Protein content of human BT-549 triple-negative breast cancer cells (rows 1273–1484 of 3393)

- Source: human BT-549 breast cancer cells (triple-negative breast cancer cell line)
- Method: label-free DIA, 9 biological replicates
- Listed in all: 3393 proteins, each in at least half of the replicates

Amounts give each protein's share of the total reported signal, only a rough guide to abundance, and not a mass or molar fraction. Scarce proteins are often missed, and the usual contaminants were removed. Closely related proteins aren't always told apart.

SNRPE (Small nuclear ribonucleoprotein E): 110 ppm; DDX19A (ATP-dependent RNA helicase DDX19A): 110 ppm; SEC23A (Protein transport protein Sec23A): 110 ppm; AP2A1 (AP-2 complex subunit alpha-1): 110 ppm; PEA15 (Astrocytic phosphoprotein PEA-15): 110 ppm; LSM4 (U6 snRNA-associated Sm-like protein LSm4): 110 ppm; LSM3 (U6 snRNA-associated Sm-like protein LSm3): 110 ppm; COPS8 (COP9 signalosome complex subunit 8): 110 ppm; CSRP1 (Cysteine and glycine-rich protein 1): 110 ppm; IDH3A (Isocitrate dehydrogenase [NAD] subunit alpha, mitochondrial): 110 ppm; EIF3F (Eukaryotic translation initiation factor 3 subunit F): 110 ppm; NAGK (N-acetyl-D-glucosamine kinase): 110 ppm; RAD50 (DNA repair protein RAD50): 110 ppm; BAX (Apoptosis regulator BAX): 110 ppm; GALNT2 (Polypeptide N-acetylgalactosaminyltransferase 2): 110 ppm; RNMT (mRNA cap guanine-N(7) methyltransferase): 110 ppm; DDB1 (DNA damage-binding protein 1): 110 ppm; SH3PXD2B (SH3 and PX domain-containing protein 2B): 110 ppm; CTBP1 (C-terminal-binding protein 1): 110 ppm; FMR1 (Fragile X messenger ribonucleoprotein 1): 110 ppm; ATP2B1 (Plasma membrane calcium-transporting ATPase 1): 110 ppm; SEC63 (Translocation protein SEC63 homolog): 110 ppm; PRKCA (Protein kinase C alpha type): 110 ppm; ATP6V1B2 (V-type proton ATPase subunit B, brain isoform): 110 ppm.
TMED2 (Transmembrane emp24 domain-containing protein 2): 110 ppm; LUC7L (Putative RNA-binding protein Luc7-like 1): 110 ppm; PSMD6 (26S proteasome non-ATPase regulatory subunit 6): 110 ppm; NAP1L4 (Nucleosome assembly protein 1-like 4): 110 ppm; TRMT112 (Multifunctional methyltransferase subunit TRM112-like protein): 110 ppm; ECPAS (Proteasome adapter and scaffold protein ECM29): 110 ppm; UBXN1 (UBX domain-containing protein 1): 110 ppm; SBDS (Ribosome maturation protein SBDS): 110 ppm; ATL3 (Atlastin-3): 110 ppm; MCAM (Cell surface glycoprotein MUC18): 110 ppm; RIC8A (Chaperone Ric-8A): 110 ppm; LBR (Delta(14)-sterol reductase LBR): 110 ppm; ASNS (Asparagine synthetase [glutamine-hydrolyzing]): 110 ppm; PDIA5 (Protein disulfide-isomerase A5): 110 ppm; NTMT1 (N-terminal Xaa-Pro-Lys N-methyltransferase 1): 110 ppm; MAGED2 (Melanoma-associated antigen D2): 110 ppm; CNDP2 (Cytosolic non-specific dipeptidase): 110 ppm; OGDH (2-oxoglutarate dehydrogenase complex component E1): 110 ppm; HEBP2 (Heme-binding protein 2): 110 ppm; SUGT1 (Protein SGT1 homolog): 110 ppm; RRM1 (Ribonucleoside-diphosphate reductase large subunit): 110 ppm; COPZ1 (Coatomer subunit zeta-1): 110 ppm; TM9SF3 (Transmembrane 9 superfamily member 3): 110 ppm; UBQLN1 (Ubiquilin-1): 110 ppm.
NDUFB11 (NADH dehydrogenase [ubiquinone] 1 beta subcomplex subunit 11, mitochondrial): 110 ppm; SDHB (Succinate dehydrogenase [ubiquinone] iron-sulfur subunit, mitochondrial): 110 ppm; ATP6V1A (V-type proton ATPase catalytic subunit A): 110 ppm; PLPBP (Pyridoxal phosphate homeostasis protein): 110 ppm; TRMT10C (tRNA methyltransferase 10 homolog C): 100 ppm; TACO1 (Translational activator of cytochrome c oxidase 1): 100 ppm; MYADM (Myeloid-associated differentiation marker): 100 ppm; SRRT (Serrate RNA effector molecule homolog): 100 ppm; CCDC6 (Coiled-coil domain-containing protein 6): 100 ppm; ANTXR2 (Anthrax toxin receptor 2): 100 ppm; HNRNPUL1 (Heterogeneous nuclear ribonucleoprotein U-like protein 1): 100 ppm; TIMM44 (Mitochondrial import inner membrane translocase subunit TIM44): 100 ppm; CDC42EP1 (Cdc42 effector protein 1): 100 ppm; CDC5L (Cell division cycle 5-like protein): 100 ppm; DNAJA1 (DnaJ homolog subfamily A member 1): 100 ppm; CSNK2B (Casein kinase II subunit beta): 100 ppm; TAF15 (TATA-binding protein-associated factor 2N): 100 ppm; LPP (Lipoma-preferred partner): 100 ppm; VPS28 (Vacuolar protein sorting-associated protein 28 homolog): 100 ppm; ARPC1A (Actin-related protein 2/3 complex subunit 1A): 100 ppm; NUCB2 (Nucleobindin-2): 100 ppm; PAIP1 (Polyadenylate-binding protein-interacting protein 1): 100 ppm; PITPNA (Phosphatidylinositol transfer protein alpha isoform): 100 ppm; GOLGA7 (Golgin subfamily A member 7): 100 ppm.
SLC35A4 (SLC35A4 upstream open reading frame protein): 100 ppm; PSPH (Phosphoserine phosphatase): 100 ppm; ANP32E (Acidic leucine-rich nuclear phosphoprotein 32 family member E): 100 ppm; YBX3 (Y-box-binding protein 3): 100 ppm; GRWD1 (Glutamate-rich WD repeat-containing protein 1): 100 ppm; PITRM1 (Presequence protease, mitochondrial): 100 ppm; KPNA3 (Importin subunit alpha-4): 100 ppm; PSMD9 (26S proteasome non-ATPase regulatory subunit 9): 100 ppm; PPP1R7 (Protein phosphatase 1 regulatory subunit 7): 100 ppm; VASP (Vasodilator-stimulated phosphoprotein): 100 ppm; YKT6 (Synaptobrevin homolog YKT6): 100 ppm; UBLCP1 (Ubiquitin-like domain-containing CTD phosphatase 1): 100 ppm; TRMT5 (tRNA (guanine(37)-N(1))-methyltransferase): 100 ppm; TIMM50 (Mitochondrial import inner membrane translocase subunit TIM50): 100 ppm; UBE4B (Ubiquitin conjugation factor E4 B): 100 ppm; ACAA2 (3-ketoacyl-CoA thiolase, mitochondrial): 100 ppm; TRMT1 (tRNA (guanine(26)-N(2))-dimethyltransferase): 100 ppm; ME1 (NADP-dependent malic enzyme): 100 ppm; UBE2K (Ubiquitin-conjugating enzyme E2 K): 100 ppm; PIN1 (Peptidyl-prolyl cis-trans isomerase NIMA-interacting 1): 100 ppm; CSTF2 (Cleavage stimulation factor subunit 2): 100 ppm; CCN2 (CCN family member 2): 100 ppm; NDUFB5 (NADH dehydrogenase [ubiquinone] 1 beta subcomplex subunit 5, mitochondrial): 100 ppm; NAA10 (N-alpha-acetyltransferase 10): 100 ppm.
OXCT1 (Succinyl-CoA:3-ketoacid coenzyme A transferase 1, mitochondrial): 99 ppm; CPNE3 (Copine-3): 99 ppm; PPFIBP1 (Liprin-beta-1): 99 ppm; QKI (KH domain-containing RNA-binding protein QKI): 99 ppm; TP53BP1 (TP53-binding protein 1): 99 ppm; OCRL (Inositol polyphosphate 5-phosphatase OCRL): 99 ppm; EIF3D (Eukaryotic translation initiation factor 3 subunit D): 99 ppm; GOLM1 (Golgi membrane protein 1): 99 ppm; PGM1 (Phosphoglucomutase-1): 99 ppm; FUNDC2 (FUN14 domain-containing protein 2): 99 ppm; MVD (Diphosphomevalonate decarboxylase): 98 ppm; SLC25A11 (Mitochondrial 2-oxoglutarate/malate carrier protein): 98 ppm; ITM2B (Integral membrane protein 2B): 98 ppm; PPP5C (Serine/threonine-protein phosphatase 5): 98 ppm; PBXIP1 (Pre-B-cell leukemia transcription factor-interacting protein 1): 98 ppm; LSM8 (U6 snRNA-associated Sm-like protein LSm8): 98 ppm; DPP3 (Dipeptidyl peptidase 3): 98 ppm; TMCO1 (Calcium load-activated calcium channel): 98 ppm; SLIRP (SRA stem-loop-interacting RNA-binding protein, mitochondrial): 98 ppm; TRIP6 (Thyroid receptor-interacting protein 6): 98 ppm; OTUB1 (Ubiquitin thioesterase OTUB1): 98 ppm; ABCF1 (ATP-binding cassette sub-family F member 1): 97 ppm; PPIH (Peptidyl-prolyl cis-trans isomerase H): 97 ppm; COPB1 (Coatomer subunit beta): 97 ppm.
PLAA (Phospholipase A-2-activating protein): 97 ppm; COL3A1 (Collagen alpha-1(III) chain): 97 ppm; CARM1 (Histone-arginine methyltransferase CARM1): 97 ppm; TOP2B (DNA topoisomerase 2-beta): 96 ppm; TIPRL (TIP41-like protein): 96 ppm; PSMD7 (26S proteasome non-ATPase regulatory subunit 7): 96 ppm; CCDC9 (Coiled-coil domain-containing protein 9): 96 ppm; SERINC1 (Serine incorporator 1): 96 ppm; FIS1 (Mitochondrial fission 1 protein): 95 ppm; TRIP13 (Pachytene checkpoint protein 2 homolog): 95 ppm; MTA2 (Metastasis-associated protein MTA2): 95 ppm; POLR1C (DNA-directed RNA polymerases I and III subunit RPAC1): 95 ppm; ELP3 (Elongator complex protein 3): 95 ppm; CAVIN3 (Caveolae-associated protein 3): 95 ppm; NPEPPS (Puromycin-sensitive aminopeptidase): 95 ppm; MX1 (Interferon-induced GTP-binding protein Mx1): 95 ppm; UBA3 (NEDD8-activating enzyme E1 catalytic subunit): 95 ppm; EMC2 (ER membrane protein complex subunit 2): 95 ppm; GET3 (ATPase GET3): 94 ppm; BLVRA (Biliverdin reductase A): 94 ppm; ALDH1B1 (Aldehyde dehydrogenase X, mitochondrial): 94 ppm; NUDCD2 (NudC domain-containing protein 2): 94 ppm; RTCA (RNA 3'-terminal phosphate cyclase): 94 ppm; SF3A2 (Splicing factor 3A subunit 2): 93 ppm.
DRG1 (Developmentally-regulated GTP-binding protein 1): 93 ppm; DLAT (Dihydrolipoyllysine-residue acetyltransferase component of pyruvate dehydrogenase complex, mitochondrial): 93 ppm; NDUFAF2 (NADH dehydrogenase [ubiquinone] 1 alpha subcomplex assembly factor 2): 93 ppm; SH3GLB1 (Endophilin-B1): 93 ppm; MAT2B (Methionine adenosyltransferase 2 subunit beta): 93 ppm; COPS4 (COP9 signalosome complex subunit 4): 92 ppm; OXSR1 (Serine/threonine-protein kinase OSR1): 92 ppm; LSM2 (U6 snRNA-associated Sm-like protein LSm2): 92 ppm; STX12 (Syntaxin-12): 92 ppm; SF3B6 (Splicing factor 3B subunit 6): 92 ppm; GFM1 (Elongation factor G, mitochondrial): 92 ppm; ARHGEF10 (Rho guanine nucleotide exchange factor 10): 92 ppm; GTPBP4 (GTP-binding protein 4): 92 ppm; ARHGAP1 (Rho GTPase-activating protein 1): 92 ppm; FUBP3 (Far upstream element-binding protein 3): 92 ppm; GSTK1 (Glutathione S-transferase kappa 1): 91 ppm; GSTM3 (Glutathione S-transferase Mu 3): 91 ppm; HDGFL2 (Hepatoma-derived growth factor-related protein 2): 91 ppm; NDUFS2 (NADH dehydrogenase [ubiquinone] iron-sulfur protein 2, mitochondrial): 91 ppm; METTL3 (N(6)-adenosine-methyltransferase catalytic subunit METTL3): 91 ppm; TMEM30A (Cell cycle control protein 50A): 91 ppm; HLA-A (HLA class I histocompatibility antigen, A alpha chain): 91 ppm; RHOG (Rho-related GTP-binding protein RhoG): 91 ppm; TOP2A (DNA topoisomerase 2-alpha): 91 ppm.
CAMK4 (Calcium/calmodulin-dependent protein kinase type IV): 91 ppm; PES1 (Pescadillo homolog): 91 ppm; PFDN1 (Prefoldin subunit 1): 90 ppm; APP (Amyloid-beta precursor protein): 90 ppm; NCLN (BOS complex subunit NCLN): 90 ppm; NPC1 (NPC intracellular cholesterol transporter 1): 90 ppm; RELA (Transcription factor p65): 90 ppm; FGF2 (Fibroblast growth factor 2): 90 ppm; AAMDC (Mth938 domain-containing protein): 90 ppm; SUCLG1 (Succinate--CoA ligase [ADP/GDP-forming] subunit alpha, mitochondrial): 90 ppm; SRSF4 (Serine/arginine-rich splicing factor 4): 90 ppm; PMPCB (Mitochondrial-processing peptidase subunit beta): 90 ppm; ATG9A (Autophagy-related protein 9A): 89 ppm; RRAS (Ras-related protein R-Ras): 89 ppm; RBM4 (RNA-binding protein 4): 89 ppm; ACOT9 (Acyl-coenzyme A thioesterase 9, mitochondrial): 89 ppm; AK3 (GTP:AMP phosphotransferase AK3, mitochondrial): 89 ppm; GORASP2 (Golgi reassembly-stacking protein 2): 89 ppm; ME2 (NAD-dependent malic enzyme, mitochondrial): 89 ppm; XPO5 (Exportin-5): 89 ppm; RBM12B (RNA-binding protein 12B): 89 ppm; JAK1 (Tyrosine-protein kinase JAK1): 88 ppm; NOP10 (H/ACA ribonucleoprotein complex subunit 3): 88 ppm; MAN2A1 (Alpha-mannosidase 2): 88 ppm.
SLK (STE20-like serine/threonine-protein kinase): 88 ppm; SH3BGRL (Adapter SH3BGRL): 88 ppm; PALM2AKAP2 (PALM2-AKAP2 fusion protein): 88 ppm; FN1 (Fibronectin): 88 ppm; PDCD11 (Protein RRP5 homolog): 88 ppm; ARL3 (ADP-ribosylation factor-like protein 3): 88 ppm; NRBP1 (Nuclear receptor-binding protein): 88 ppm; MCTS1 (Malignant T-cell-amplified sequence 1): 87 ppm; EBNA1BP2 (Probable rRNA-processing protein EBP2): 87 ppm; EXOSC9 (Exosome complex component RRP45): 87 ppm; TIMM9 (Mitochondrial import inner membrane translocase subunit Tim9): 87 ppm; STRN4 (Striatin-4): 86 ppm; EPB41L2 (Band 4.1-like protein 2): 86 ppm; H6PD (GDH/6PGL endoplasmic bifunctional protein): 86 ppm; UBE2H (Ubiquitin-conjugating enzyme E2 H): 86 ppm; ACIN1 (Apoptotic chromatin condensation inducer in the nucleus): 86 ppm; TIMM8A (Mitochondrial import inner membrane translocase subunit Tim8 A): 86 ppm; UQCRQ (Cytochrome b-c1 complex subunit 8): 86 ppm; EMC7 (Endoplasmic reticulum membrane protein complex subunit 7): 86 ppm; U2SURP (U2 snRNP-associated SURP motif-containing protein): 86 ppm.